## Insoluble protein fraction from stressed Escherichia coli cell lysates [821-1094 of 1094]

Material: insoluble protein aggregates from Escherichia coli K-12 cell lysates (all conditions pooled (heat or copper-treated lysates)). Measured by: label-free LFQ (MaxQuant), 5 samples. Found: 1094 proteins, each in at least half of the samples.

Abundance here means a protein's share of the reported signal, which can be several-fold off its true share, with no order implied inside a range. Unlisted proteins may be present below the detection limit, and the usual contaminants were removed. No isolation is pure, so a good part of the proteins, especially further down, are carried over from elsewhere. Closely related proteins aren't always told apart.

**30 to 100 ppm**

apaH
aphA
ftnB
lpxD
mtfA
queA
rnd
slyB
yajO
yfcH
ygfF
ygiQ

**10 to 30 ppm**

acrB
ade
anmK
aroE
aroF
atoC
atpC
avtA
azoR
bamB
bamC
bdcR
bfr
bluF
bluR
btuB
chrR
corA
csqR
cysN
dam
dbpA
dcd
dcrB
dctA
dcuA
deoA
deoR
dgt
diaA
dicA
dnaX
dolP
dsbA
dtpA
epmA
era
fadD
fbaB
fdoH
fetA
folP
frlR
gabT
garK
gatC
gatZ
ggaR
glcB
glgB
glpT
gltB
gmk
gor
gpr
grxB
hemD
hemG
hemH
hflK
hinT
hisB
hisC
hisH
holA
hscB
hxpB
hypB
iadA
iclR
ihfB
ilvA
ilvB
iscA
ispE
ispF
lepB
leuA
leuD
lolA
lolD
lpoA
malF
malY
mdoG
metJ
mlaD
mnmA
mog
mrr
msbA
mukF
murB
murQ
mutY
nadC
nadR
nanM
nanS
nanT
napA
narK
nemA
nhaR
nudC
nudJ
nupC
ompC
ompT
ompX
pabA
pdxH
pfkB
phrB
plsB
ppiA
prmA
proC
proP
pth
pyrH
qorA
recJ
ribA
ribB
rimP
rlhA
rlmC
rlmF
rlmI
roxA
rpiR
rsmE
rsmF
rsmG
rsmH
rstA
sbcD
selU
slyA
smg
smrB
sohB
speG
srlR
sufB
sufD
surE
tadA
tas
tesB
thrB
trhP
trmB
trmD
trmH
trpA
trpC
truA
trxC
tsaC
uacR
ubiI
ubiT
ung
uxuA
waaY
xdhB
yajD
yajG
ybcJ
ybfF
ybhC
ybjD
ycaC
yciA
yciK
yciU
ycjR
yecA
yecF
yecJ
yffS
yfgD
yfhM
ygcP
ygfM
ygiW
yhaJ
yhbW
yhdE
yhhX
yibT
yicC
yidR
yigB
yihD
yihM
yjjG
yjjJ
ymdB
yncE
yqjD
yrfG
zur

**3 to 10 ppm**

artI
cbpA
chbB
cyaA
cysD
dadX
dcyD
efeO
epmC
eptC
fadI
fdnG
fecB
folX
galM
gcvA
hemC
hflC
hisA
hisD
hisF
htrL
idnO
kdgR
lgt
lipB
miaA
minC
mlaC
modA
msrA
panZ
patD
pdxJ
pepE
pncA
psd
pspF
purH
radA
rarA
speC
sppA
srlE
sspB
tcyJ
ulaR
wbbJ
ybdL
yccJ
ycgB
ychN
ydcJ
yjjX
yqiB
zipA

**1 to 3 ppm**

fabR